Forebrain proteome of the mangrove rivulus (Kryptolebias marmoratus) (rows 1–398 of 1196)

The mangrove rivulus is a small euryhaline killifish that lives in mangrove swamps and is one of the few vertebrates that reproduces largely by self-fertilization, which yields genetically near-identical lines. Its forebrain was dissected from fish showing different patterns of social behaviour and analysed by label-free LC-MS/MS. Protein levels here come from spectral counts, and the behavioural groups are pooled into one material.

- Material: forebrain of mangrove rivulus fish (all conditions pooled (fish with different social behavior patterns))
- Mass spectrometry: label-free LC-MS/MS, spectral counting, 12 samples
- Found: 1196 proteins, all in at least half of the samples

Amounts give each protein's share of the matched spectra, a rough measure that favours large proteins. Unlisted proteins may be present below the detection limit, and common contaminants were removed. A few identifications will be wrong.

Rank,Id,Name,Share (ppm),Detected in
1,XP_017273662.1,fructose-bisphosphate aldolase C,13000,12/12
2,XP_017289470.1,tubulin beta-4B chain,12000,12/12
3,XP_017288338.1,microtubule-associated protein 1A-like,12000,12/12
4,XP_017273294.1,,11000,12/12
5,XP_017272165.1,"actin, cytoplasmic 1",11000,12/12
6,XP_017276316.1,microtubule-associated protein 4-like isoform X1,10000,12/12
7,XP_017281256.1,peptidyl-prolyl cis-trans isomerase-like,10000,12/12
8,XP_017265470.1,"glyceraldehyde-3-phosphate dehydrogenase, testis-specific",9700,12/12
9,XP_017289077.1,brain acid soluble protein 1 isoform X2,9500,12/12
10,XP_017295617.1,"spectrin alpha chain, non-erythrocytic 1 isoform X1",9200,12/12
11,XP_017284955.1,synaptic vesicle membrane protein VAT-1 homolog,8700,12/12
12,XP_017282923.1,creatine kinase B-type-like,8500,12/12
13,XP_017296697.1,microtubule-associated protein tau-like isoform X11,8200,12/12
14,XP_017293584.1,uncharacterized protein C7orf57-like isoform X1,8100,12/12
15,XP_017279323.1,microtubule-associated protein 2,7900,12/12
16,XP_017267515.1,dihydropyrimidinase-related protein 5,7500,12/12
17,XP_017290944.1,protein bassoon-like isoform X1,7400,12/12
18,XP_017264214.1,synapsin-2,7100,12/12
19,XP_017286144.1,neuromodulin-like,6900,12/12
20,XP_017294439.1,heat shock cognate 70 kDa protein,6600,12/12
21,XP_017278054.1,glutamine synthetase,6600,12/12
22,XP_017262972.1,,6200,12/12
23,XP_017276428.1,MARCKS-related protein-like,6100,12/12
24,XP_017275439.1,phosphoglycerate kinase 1,5900,12/12
25,XP_017280999.1,dihydropyrimidinase-related protein 2 isoform X1,5900,12/12
26,XP_017266752.1,protein bassoon-like isoform X4,5700,12/12
27,XP_017270954.1,triosephosphate isomerase,5700,12/12
28,XP_017282368.1,sodium/potassium-transporting ATPase subunit alpha-1 isoform X1,5500,12/12
29,XP_017290989.1,"spectrin beta chain, non-erythrocytic 1-like isoform X2",5200,12/12
30,XP_017272228.1,serine/arginine repetitive matrix protein 2-like isoform X2,5200,12/12
31,XP_017287251.1,MARCKS-related protein,5000,12/12
32,XP_017264755.1,secretogranin-1,4900,12/12
33,XP_017270423.1,reticulon-1 isoform X1,4900,12/12
34,XP_017279112.1,pyruvate kinase PKM-like isoform X1,4900,12/12
35,XP_017280552.1,acyl-CoA-binding domain-containing protein 7,4900,12/12
36,XP_017265299.1,"malate dehydrogenase, mitochondrial",4700,12/12
37,XP_017286566.1,high mobility group nucleosome-binding domain-containing protein 5-like,4700,12/12
38,XP_017266533.1,far upstream element-binding protein 1 isoform X3,4700,12/12
39,XP_017276899.1,dihydropyrimidinase-related protein 3,4600,12/12
40,XP_017262984.1,"ATP synthase subunit alpha, mitochondrial",4500,12/12
41,XP_017288038.1,secretogranin-2-like,4500,12/12
42,XP_017274676.1,tubulin alpha-1B chain-like,4500,12/12
43,XP_017277768.1,,4500,12/12
44,XP_017290006.1,thymosin beta-12,4400,12/12
45,XP_017288298.1,"ATP synthase subunit beta, mitochondrial",4400,12/12
46,XP_017288478.1,,4400,12/12
47,XP_017261206.1,protein piccolo-like isoform X1,4300,12/12
48,XP_017272773.1,synapsin-1-like isoform X1,4300,12/12
49,XP_017293947.1,microtubule-associated protein 1A,4300,12/12
50,XP_017263871.1,cofilin-1,4200,12/12
51,XP_017283128.1,sodium/potassium-transporting ATPase subunit alpha-3-like,4100,12/12
52,XP_017266814.1,"keratin, type II cytoskeletal 8-like",4100,12/12
53,XP_017277227.1,"V-type proton ATPase subunit B, brain isoform",4000,12/12
54,XP_017288506.1,G protein-regulated inducer of neurite outgrowth 1,4000,12/12
55,XP_017294923.1,uncharacterized protein LOC108249815,4000,12/12
56,XP_017263331.1,endophilin-A1 isoform X1,4000,12/12
57,XP_017273575.1,high mobility group protein B1,3900,12/12
58,XP_017264349.1,parathymosin-like,3700,12/12
59,XP_017262502.1,heterogeneous nuclear ribonucleoprotein M-like isoform X1,3600,12/12
60,XP_017272249.1,"aconitate hydratase, mitochondrial",3600,12/12
61,XP_017283205.1,phosphoglycerate mutase 1-like,3500,12/12
62,XP_017276631.1,,3500,12/12
63,XP_017288387.1,"creatine kinase U-type, mitochondrial-like",3400,12/12
64,XP_017264825.1,14-3-3 protein beta/alpha-1,3300,12/12
65,XP_017274926.1,glial fibrillary acidic protein,3300,12/12
66,XP_017265436.1,myelin basic protein-like isoform X1,3200,12/12
67,XP_017274044.1,histone H1.0-B,3200,12/12
68,XP_017289158.1,reticulon-4 isoform X1,3200,12/12
69,XP_017268987.1,profilin-2-like isoform X1,3200,12/12
70,XP_017290483.1,"malate dehydrogenase, cytoplasmic",3200,12/12
71,XP_017272469.1,choline transporter-like protein 2 isoform X1,3100,12/12
72,XP_017263182.1,alpha-adducin isoform X8,3100,12/12
73,XP_017273440.1,superoxide dismutase,3100,12/12
74,XP_017293633.1,stathmin-like,3100,12/12
75,XP_017269806.1,"fatty acid-binding protein, intestinal-like",3000,12/12
76,XP_017285241.1,,3000,12/12
77,XP_017264615.1,synaptosomal-associated protein 25 isoform X1,2900,12/12
78,XP_017271062.1,protein shisa-7-like,2800,12/12
79,XP_017270289.1,,2700,12/12
80,XP_017291829.1,elongation factor 1-alpha,2700,12/12
81,XP_017264685.1,calmodulin,2700,12/12
82,XP_017265612.1,"ES1 protein homolog, mitochondrial-like",2700,12/12
83,XP_017282065.1,tubulin polymerization-promoting protein isoform X2,2700,12/12
84,XP_017284382.1,protein NDRG4 isoform X3,2700,12/12
85,XP_017284046.1,semaphorin-7A-like,2600,12/12
86,XP_017290397.1,"fatty acid-binding protein, brain",2500,12/12
87,XP_017291896.1,"acetyl-CoA acetyltransferase, mitochondrial",2400,12/12
88,XP_017270914.1,gamma-enolase,2400,12/12
89,XP_017279684.1,"ATP synthase subunit O, mitochondrial",2400,12/12
90,XP_017281084.1,"ATP synthase subunit d, mitochondrial",2300,12/12
91,XP_017265228.1,synapsin-2-like,2300,12/12
92,XP_017294799.1,endophilin-A1-like,2300,12/12
93,XP_017270875.1,SH3 domain-binding protein 1-like,2300,12/12
94,XP_017274673.1,rab GDP dissociation inhibitor alpha,2300,12/12
95,XP_017273012.1,heterogeneous nuclear ribonucleoprotein A0-like,2300,12/12
96,XP_017269029.1,nucleolin,2300,12/12
97,XP_017265154.1,,2200,12/12
98,XP_017297356.1,"aspartate aminotransferase, mitochondrial",2200,12/12
99,XP_017260264.1,V-type proton ATPase subunit G 1-like,2200,12/12
100,XP_017267421.1,,2200,12/12
101,XP_017294474.1,guanine nucleotide-binding protein G(o) subunit alpha isoform X1,2200,12/12
102,XP_017286606.1,microtubule-associated protein 6 isoform X3,2100,12/12
103,XP_017291185.1,caskin-1,2100,12/12
104,XP_017270811.1,apolipoprotein Eb-like,2100,12/12
105,XP_017288392.1,protein disulfide-isomerase A3,2100,12/12
106,XP_017272657.1,dihydropyrimidinase-related protein 2-like,2100,12/12
107,XP_017285285.1,src substrate cortactin,2100,12/12
108,XP_017267781.1,"3-ketoacyl-CoA thiolase, mitochondrial",2000,12/12
109,XP_017284817.1,hemoglobin subunit alpha-like,2000,12/12
110,XP_017296160.1,histone H2B 1/2,2000,12/12
111,XP_017283681.1,LOW QUALITY PROTEIN: neuroblast differentiation-associated protein AHNAK-like,2000,12/12
112,XP_017289541.1,,2000,12/12
113,XP_017284186.1,complexin-3 isoform X1,2000,12/12
114,XP_017268071.1,vesicle-associated membrane protein 2,2000,12/12
115,XP_017260440.1,sodium/potassium-transporting ATPase subunit beta-3-like,2000,12/12
116,XP_017277028.1,histone H1-like,2000,12/12
117,XP_017261358.1,60S ribosomal protein L4,2000,12/12
118,XP_017272525.1,alpha-internexin,1900,12/12
119,XP_017285939.1,myoglobin-like,1900,12/12
120,XP_017288264.1,voltage-dependent anion-selective channel protein 2,1900,12/12
121,XP_017275280.1,high mobility group nucleosome-binding domain-containing protein 5,1900,12/12
122,XP_017274225.1,,1900,12/12
123,XP_017263777.1,protein ATP1B4,1900,12/12
124,XP_017268150.1,"peroxiredoxin-5, mitochondrial",1900,12/12
125,XP_017291070.1,"aspartate aminotransferase, cytoplasmic-like",1900,12/12
126,XP_017289178.1,gamma-synuclein isoform X1,1800,12/12
127,XP_017264401.1,heterochromatin protein 1-binding protein 3 isoform X1,1800,12/12
128,XP_017264137.1,60S acidic ribosomal protein P2-like,1800,12/12
129,XP_017263313.1,78 kDa glucose-regulated protein,1800,12/12
130,XP_017284813.1,hemoglobin subunit beta-B-like,1800,12/12
131,XP_017283643.1,cytochrome c iso-1/iso-2,1800,12/12
132,XP_017290549.1,voltage-dependent anion-selective channel protein 2-like isoform X1,1800,12/12
133,XP_017287761.1,calcium/calmodulin-dependent protein kinase type II subunit beta,1800,12/12
134,XP_017283971.1,microtubule-associated protein tau-like,1800,12/12
135,XP_017266276.1,FK506-binding protein 1-like,1800,12/12
136,XP_017264099.1,protein deglycase DJ-1,1800,12/12
137,XP_017288577.1,histone H1-like,1700,12/12
138,XP_017282014.1,hepatoma-derived growth factor isoform X1,1700,12/12
139,XP_017282386.1,microtubule-associated protein 2-like isoform X3,1700,12/12
140,XP_017292336.1,synuclein-like isoform X2,1700,12/12
141,XP_017266833.1,"keratin, type I cytoskeletal 18-like",1700,11/12
142,XP_017263075.1,cofilin-2,1700,12/12
143,XP_017268682.1,clathrin coat assembly protein AP180,1700,12/12
144,XP_017269575.1,palmdelphin isoform X1,1700,12/12
145,XP_017290784.1,serine/arginine-rich splicing factor 1,1700,12/12
146,XP_017277023.1,paralemmin-1-like isoform X1,1700,12/12
147,XP_017286067.1,host cell factor 1 isoform X1,1600,12/12
148,XP_017263413.1,adenylate kinase isoenzyme 1,1600,12/12
149,XP_017265849.1,myristoylated alanine-rich C-kinase substrate-like,1600,12/12
150,XP_017267148.1,myotrophin,1600,12/12
151,XP_017266206.1,translation initiation factor IF-2-like,1600,12/12
152,XP_017297606.1,"stress-70 protein, mitochondrial",1600,12/12
153,XP_017259415.1,syntaxin-1B,1600,12/12
154,XP_017259474.1,"glucose-6-phosphate isomerase-like, partial",1600,12/12
155,XP_017291889.1,phosphoglycerate mutase 1,1600,12/12
156,XP_017295703.1,,1500,12/12
157,XP_017290457.1,vesicle-fusing ATPase isoform X3,1500,12/12
158,XP_017274920.1,LIM and SH3 domain protein 1,1500,12/12
159,XP_017276665.1,"10 kDa heat shock protein, mitochondrial isoform X2",1500,12/12
160,XP_017268717.1,polyadenylate-binding protein 1,1500,12/12
161,XP_017266110.1,AP2-associated protein kinase 1-like,1500,12/12
162,XP_017267961.1,stress-induced-phosphoprotein 1,1500,12/12
163,XP_017275305.1,voltage-dependent anion-selective channel protein 1,1500,12/12
164,XP_017278001.1,serotransferrin-like,1500,12/12
165,XP_017292425.1,misshapen-like kinase 1 isoform X1,1500,12/12
166,XP_017259987.1,60S ribosomal protein L13,1500,12/12
167,XP_017270149.1,,1500,12/12
168,XP_017296558.1,,1500,12/12
169,XP_017277224.1,core histone macro-H2A.2,1500,12/12
170,XP_017283835.1,RNA-binding protein Nova-1-like isoform X1,1500,12/12
171,XP_017272851.1,,1400,12/12
172,XP_017279506.1,TATA-binding protein-associated factor 2N isoform X1,1400,12/12
173,XP_017273619.1,synaptojanin-1 isoform X6,1400,12/12
174,XP_017293322.1,"glutamate dehydrogenase, mitochondrial",1400,12/12
175,XP_017288704.1,peptidyl-prolyl cis-trans isomerase NIMA-interacting 1,1400,12/12
176,XP_017273741.1,"cytochrome b-c1 complex subunit 2, mitochondrial isoform X1",1400,12/12
177,XP_017287441.1,,1400,12/12
178,XP_017270843.1,sodium/potassium-transporting ATPase subunit alpha-3 isoform X2,1400,12/12
179,XP_017272194.1,"KH domain-containing, RNA-binding, signal transduction-associated protein 1-like",1400,12/12
180,XP_017283223.1,hematological and neurological expressed 1 protein-like,1400,12/12
181,XP_017267152.1,V-type proton ATPase subunit E 1-like,1400,12/12
182,XP_017271581.1,"aconitate hydratase, mitochondrial-like",1400,12/12
183,XP_017267241.1,,1400,12/12
184,XP_017280991.1,syntaxin-binding protein 1 isoform X3,1400,12/12
185,XP_017261426.1,"electron transfer flavoprotein subunit alpha, mitochondrial",1400,12/12
186,XP_017281162.1,clathrin light chain A isoform X1,1400,12/12
187,XP_017263676.1,ubiquitin carboxyl-terminal hydrolase isozyme L1-like,1300,12/12
188,XP_017286280.1,sodium/potassium-transporting ATPase subunit beta-3-like,1300,12/12
189,XP_017262186.1,,1300,12/12
190,XP_017279186.1,"fatty acid-binding protein, heart",1300,12/12
191,XP_017266815.1,,1300,12/12
192,XP_017270970.1,cytochrome c oxidase subunit 6B1,1300,12/12
193,XP_017281159.1,tubulin beta-4B chain-like,1300,12/12
194,XP_017296642.1,ELAV-like protein 1,1300,12/12
195,XP_017287440.1,fascin-like,1300,12/12
196,XP_017291672.1,elongation factor 1-alpha 1,1300,12/12
197,XP_017272319.1,peroxiredoxin-2,1300,12/12
198,XP_017294814.1,,1300,12/12
199,XP_017264876.1,peptidyl-prolyl cis-trans isomerase FKBP1A-like,1300,12/12
200,XP_017288470.1,protein NDRG3-like isoform X2,1300,12/12
201,XP_017264508.1,peptidyl-prolyl cis-trans isomerase FKBP3,1300,12/12
202,XP_017283668.1,THO complex subunit 4 isoform X1,1300,12/12
203,XP_017270685.1,transketolase-like,1300,12/12
204,XP_017281299.1,neuronal-specific septin-3-like isoform X2,1200,12/12
205,XP_017272444.1,kinectin isoform X4,1200,12/12
206,XP_017295561.1,tropomodulin-3,1200,12/12
207,XP_017275086.1,"cytochrome b-c1 complex subunit Rieske, mitochondrial",1200,11/12
208,XP_017295697.1,F-actin-uncapping protein RLTPR isoform X1,1200,12/12
209,XP_017260543.1,"aconitate hydratase, mitochondrial-like, partial",1200,11/12
210,XP_017263304.1,microtubule-associated protein 1B,1200,12/12
211,XP_017284816.1,hemoglobin subunit alpha-A,1200,12/12
212,XP_017278280.1,ras/Rap GTPase-activating protein SynGAP-like isoform X5,1200,12/12
213,XP_017295185.1,,1200,12/12
214,XP_017279241.1,igLON family member 5,1100,12/12
215,XP_017282783.1,40S ribosomal protein S12,1100,12/12
216,XP_017278564.1,L-lactate dehydrogenase A chain,1100,12/12
217,XP_017273533.1,"dihydrolipoyllysine-residue acetyltransferase component of pyruvate dehydrogenase complex, mitochondrial",1100,12/12
218,XP_017282326.1,drebrin isoform X2,1100,12/12
219,XP_017260642.1,"cytochrome c oxidase subunit 4 isoform 1, mitochondrial",1100,12/12
220,XP_017283750.1,macrophage migration inhibitory factor,1100,12/12
221,XP_017270633.1,,1100,12/12
222,XP_017263843.1,,1100,12/12
223,XP_017295853.1,LOW QUALITY PROTEIN: SH3 and multiple ankyrin repeat domains protein 3-like,1100,12/12
224,XP_017271476.1,F-actin-capping protein subunit beta isoform X1,1100,12/12
225,XP_017261495.1,isocitrate dehydrogenase,1100,12/12
226,XP_017284091.1,chondroitin sulfate proteoglycan 5 isoform X1,1100,12/12
227,XP_017285606.1,gamma-adducin-like,1100,12/12
228,XP_017290874.1,,1100,11/12
229,XP_017293240.1,"ATP synthase-coupling factor 6, mitochondrial",1100,12/12
230,XP_017296798.1,"alanine--tRNA ligase, cytoplasmic",1100,12/12
231,XP_017281365.1,bifunctional glutamate/proline--tRNA ligase isoform X2,1100,12/12
232,XP_017290395.1,cysteine-rich protein 2-like,1100,12/12
233,XP_017259742.1,,1000,12/12
234,XP_017266427.1,vimentin,1000,11/12
235,XP_017282963.1,"V-type proton ATPase subunit B, brain isoform-like",1000,12/12
236,XP_017284090.1,septin-7 isoform X2,1000,12/12
237,XP_017277069.1,visinin-like protein 1,1000,12/12
238,XP_017264469.1,high mobility group nucleosome-binding domain-containing protein 3 isoform X5,1000,12/12
239,XP_017266142.1,,1000,12/12
240,XP_017278413.1,WD repeat-containing protein 1,1000,12/12
241,XP_017288611.1,,1000,12/12
242,XP_017275972.1,SH3-containing GRB2-like protein 3-interacting protein 1 isoform X6,1000,12/12
243,XP_017297486.1,,1000,12/12
244,XP_017275251.1,ubiquilin-4,1000,12/12
245,XP_017288946.1,NSFL1 cofactor p47 isoform X2,990,12/12
246,XP_017291345.1,ependymin-2-like,970,12/12
247,XP_017277110.1,dihydropyrimidinase-related protein 5-like isoform X1,970,12/12
248,XP_017296540.1,nebulin-like isoform X4,960,12/12
249,XP_017266290.1,gamma-soluble NSF attachment protein,960,12/12
250,XP_017284696.1,"pyruvate dehydrogenase E1 component subunit beta, mitochondrial",960,12/12
251,XP_017262604.1,"ATP synthase subunit delta, mitochondrial",950,12/12
252,XP_017283304.1,,950,12/12
253,XP_017261846.1,aminoacyl tRNA synthase complex-interacting multifunctional protein 1,940,12/12
254,XP_017285046.1,receptor-type tyrosine-protein phosphatase N2-like,930,12/12
255,XP_017269273.1,transitional endoplasmic reticulum ATPase,920,12/12
256,XP_017273057.1,"ATP synthase F(0) complex subunit B1, mitochondrial",920,12/12
257,XP_017262833.1,scaffold attachment factor B2-like,920,12/12
258,XP_017288794.1,ras/Rap GTPase-activating protein SynGAP-like isoform X3,910,12/12
259,XP_017269179.1,uncharacterized protein LOC108234475,910,12/12
260,XP_017269215.1,uncharacterized protein LOC108234508,900,12/12
261,XP_017278501.1,excitatory amino acid transporter 2 isoform X1,900,12/12
262,XP_017284717.1,14-3-3 protein beta/alpha-A,890,12/12
263,XP_017287539.1,astrocytic phosphoprotein PEA-15,890,12/12
264,XP_017264458.1,dynactin subunit 2 isoform X1,880,12/12
265,XP_017261592.1,"lamina-associated polypeptide 2, isoforms beta/gamma-like",880,11/12
266,XP_017276318.1,microtubule-associated protein tau-like isoform X3,880,12/12
267,XP_017295297.1,"succinate-semialdehyde dehydrogenase, mitochondrial",870,12/12
268,XP_017284608.1,kininogen-1-like,860,12/12
269,XP_017291399.1,tubulin alpha-1B chain,850,12/12
270,XP_017291485.1,,850,12/12
271,XP_017280997.1,gelsolin-like isoform X2,850,12/12
272,XP_017284758.1,adenosylhomocysteinase,830,12/12
273,XP_017273301.1,vesicle-associated membrane protein-associated protein B/C isoform X2,820,12/12
274,XP_017282437.1,band 4.1-like protein 1 isoform X2,820,12/12
275,XP_017274562.1,coactosin-like protein,820,12/12
276,XP_017263404.1,heterogeneous nuclear ribonucleoprotein K-like,820,12/12
277,XP_017294357.1,secretogranin-2,820,12/12
278,XP_017272792.1,rabphilin-3A isoform X1,810,12/12
279,XP_017278391.1,eukaryotic translation initiation factor 4B isoform X2,810,12/12
280,XP_017282553.1,"glycogen phosphorylase, muscle form",810,12/12
281,XP_017293914.1,,810,11/12
282,XP_017260771.1,uncharacterized protein LOC108229612,810,12/12
283,XP_017277448.1,hematological and neurological expressed 1 protein,810,12/12
284,XP_017287024.1,DNA-(apurinic or apyrimidinic site) lyase,810,12/12
285,XP_017284811.1,hemoglobin subunit beta-like,800,12/12
286,XP_017290330.1,uncharacterized protein LOC108247014,800,12/12
287,XP_017263485.1,serine/arginine-rich splicing factor 3-like,800,12/12
288,XP_017276497.1,"NADH dehydrogenase [ubiquinone] iron-sulfur protein 6, mitochondrial",800,12/12
289,XP_017282692.1,,790,11/12
290,XP_017261795.1,probable G-protein coupled receptor 158 isoform X1,790,12/12
291,XP_017270879.1,,790,12/12
292,XP_017288315.1,hemopexin-like,790,12/12
293,XP_017286823.1,40S ribosomal protein S28,780,12/12
294,XP_017268998.1,neuronal growth regulator 1 isoform X1,780,12/12
295,XP_017266138.1,"NAD(P) transhydrogenase, mitochondrial-like",780,11/12
296,XP_017296126.1,secretory carrier-associated membrane protein 1-like,780,12/12
297,XP_017267650.1,40S ribosomal protein S3a,770,12/12
298,XP_017289011.1,,770,12/12
299,XP_017267110.1,"ATPase inhibitor B, mitochondrial-like",770,12/12
300,XP_017293601.1,abl interactor 2 isoform X5,770,12/12
301,XP_017294956.1,,760,12/12
302,XP_017267965.1,nucleophosmin-like,760,12/12
303,XP_017290668.1,histone H1-like,760,12/12
304,XP_017292716.1,splicing factor 3B subunit 2 isoform X2,760,12/12
305,XP_017266291.1,"medium-chain specific acyl-CoA dehydrogenase, mitochondrial",760,12/12
306,XP_017263759.1,,750,11/12
307,XP_017283635.1,mitogen-activated protein kinase 1-like,750,12/12
308,XP_017262333.1,3-hydroxyacyl-CoA dehydrogenase type-2 isoform X1,750,11/12
309,XP_017284165.1,"cytochrome c oxidase subunit 5A, mitochondrial",750,11/12
310,XP_017277732.1,neurocan core protein-like,740,11/12
311,XP_017281643.1,tubulin beta-4B chain,740,11/12
312,XP_017259252.1,prothymosin alpha-B-like,740,12/12
313,XP_017291828.1,elongation factor 1-alpha,740,12/12
314,XP_017269348.1,RNA-binding protein EWS,730,12/12
315,XP_017285835.1,RNA-binding protein 4.1-like isoform X1,720,10/12
316,XP_017275749.1,dynamin-3-like,720,12/12
317,XP_017279178.1,electron transfer flavoprotein subunit beta,720,12/12
318,XP_017275371.1,,720,12/12
319,XP_017261757.1,,710,12/12
320,XP_017283278.1,phosphatidylethanolamine-binding protein 1,710,12/12
321,XP_017267485.1,serine/arginine-rich splicing factor 5-like,700,12/12
322,XP_017262455.1,vitellogenin-1-like,700,12/12
323,XP_017292330.1,neuronal pentraxin-1,700,12/12
324,XP_017265734.1,60S ribosomal protein L24,700,12/12
325,XP_017267255.1,"trifunctional enzyme subunit beta, mitochondrial",700,11/12
326,XP_017270675.1,,700,12/12
327,XP_017287332.1,ras-related C3 botulinum toxin substrate 3 isoform X1,700,12/12
328,XP_017291046.1,,690,11/12
329,XP_017293851.1,60S ribosomal protein L10,690,10/12
330,XP_017282955.1,serine/threonine-protein phosphatase 2B catalytic subunit alpha isoform-like isoform X2,690,12/12
331,XP_017287686.1,60S ribosomal protein L23,690,12/12
332,XP_017284905.1,"2',3'-cyclic-nucleotide 3'-phosphodiesterase",690,12/12
333,XP_017269830.1,serine/threonine-protein phosphatase 2B catalytic subunit alpha isoform,680,12/12
334,XP_017273665.1,APC membrane recruitment protein 2-like,680,12/12
335,XP_017292234.1,protein TANC2 isoform X10,680,11/12
336,XP_017286590.1,non-histone chromosomal protein HMG-14B-like,680,11/12
337,XP_017275278.1,SH3 domain-binding glutamic acid-rich-like protein isoform X2,680,12/12
338,XP_017272083.1,"glutamate receptor ionotropic, NMDA 2B",680,12/12
339,XP_017262823.1,basigin isoform X1,670,11/12
340,XP_017273633.1,serine/threonine-protein phosphatase 2B catalytic subunit alpha isoform-like isoform X1,670,12/12
341,XP_017263840.1,,670,12/12
342,XP_017267336.1,protein C10,670,12/12
343,XP_017276452.1,cholecystokinin-like,660,12/12
344,XP_017260292.1,NADH dehydrogenase [ubiquinone] 1 alpha subcomplex subunit 2,660,12/12
345,XP_017269963.1,4F2 cell-surface antigen heavy chain,650,12/12
346,XP_017278045.1,tubulin beta chain-like isoform X1,650,10/12
347,XP_017292648.1,,640,12/12
348,XP_017283633.1,beta-soluble NSF attachment protein,640,12/12
349,XP_017275864.1,actin-related protein 2/3 complex subunit 5,630,11/12
350,XP_017274764.1,"citrate synthase, mitochondrial",630,12/12
351,XP_017271993.1,40S ribosomal protein SA isoform X1,630,11/12
352,XP_017277848.1,protein phosphatase 1 regulatory subunit 7,630,12/12
353,XP_017291826.1,"splicing factor, proline- and glutamine-rich isoform X2",630,12/12
354,XP_017262427.1,14 kDa phosphohistidine phosphatase-like,630,12/12
355,XP_017268177.1,14-3-3 protein gamma-1,620,12/12
356,XP_017277251.1,40S ribosomal protein S2,620,12/12
357,XP_017293868.1,filamin-A-like isoform X1,620,12/12
358,XP_017283553.1,Na(+)/H(+) exchange regulatory cofactor NHE-RF1-like,620,12/12
359,XP_017292359.1,phospholipid phosphatase-related protein type 4-like,620,12/12
360,XP_017283114.1,tubulin beta chain-like,610,11/12
361,XP_017260894.1,"probable glutamate receptor, partial",610,11/12
362,XP_017268040.1,,610,12/12
363,XP_017275996.1,kininogen-1,610,12/12
364,XP_017275106.1,,600,12/12
365,XP_017271836.1,high mobility group protein B1-like,600,12/12
366,XP_017296261.1,,600,12/12
367,XP_017282563.1,RNA-binding protein 4.1-like isoform X1,600,11/12
368,XP_017294678.1,dihydropyrimidinase-related protein 2-like isoform X1,600,12/12
369,XP_017289908.1,chromobox protein homolog 1-like,600,11/12
370,XP_017286930.1,proteasome inhibitor PI31 subunit,590,12/12
371,XP_017296418.1,elongation factor 1-beta isoform X1,590,12/12
372,XP_017275416.1,core histone macro-H2A.1 isoform X1,590,12/12
373,XP_017281718.1,chondroitin sulfate proteoglycan 5-like isoform X1,590,11/12
374,XP_017281898.1,"3-hydroxyisobutyrate dehydrogenase, mitochondrial-like",590,12/12
375,XP_017281267.1,"glutamate receptor ionotropic, NMDA 2B-like isoform X1",590,12/12
376,XP_017286346.1,mitogen-activated protein kinase 1,590,12/12
377,XP_017283891.1,NADH dehydrogenase [ubiquinone] 1 beta subcomplex subunit 4,590,12/12
378,XP_017260357.1,methyl-CpG-binding protein 2,590,12/12
379,XP_017272323.1,,590,11/12
380,XP_017296511.1,synapsin-3-like,580,12/12
381,XP_017278535.1,early endosome antigen 1 isoform X2,580,10/12
382,XP_017283158.1,,580,11/12
383,XP_017296268.1,carbonyl reductase,580,11/12
384,XP_017297321.1,,580,12/12
385,XP_017267805.1,voltage-dependent anion-selective channel protein 3 isoform X1,580,12/12
386,XP_017280381.1,,580,12/12
387,XP_017261850.1,60S ribosomal protein L21,580,12/12
388,XP_017270322.1,ubiquitin-conjugating enzyme E2 N-like,580,11/12
389,XP_017292846.1,UMP-CMP kinase,570,12/12
390,XP_017296107.1,myelin basic protein-like isoform X1,570,12/12
391,XP_017275181.1,CDGSH iron-sulfur domain-containing protein 1,570,12/12
392,XP_017275145.1,hepatoma-derived growth factor-related protein 3 isoform X3,570,12/12
393,XP_017288498.1,thymosin beta-like,570,12/12
394,XP_017286155.1,,570,12/12
395,XP_017284047.1,alpha-endosulfine,570,12/12
396,XP_017293383.1,myosin-10-like isoform X8,560,12/12
397,XP_017259800.1,high mobility group protein B2-like,560,12/12
398,XP_017264198.1,poly(rC)-binding protein 2 isoform X4,560,12/12

The top of the list is typical nervous tissue: brain aldolase C, creatine kinase B, neuronal cytoskeleton (tubulins, MAP1A, MAP2, tau, spectrins) and presynaptic proteins such as synapsins, bassoon, piccolo and secretogranins. Values are each protein's share of all spectra, not absolute amounts. Spectral counts grow with protein length, so very large scaffolds like bassoon, piccolo and spectrin probably rank higher than their molar abundance would put them.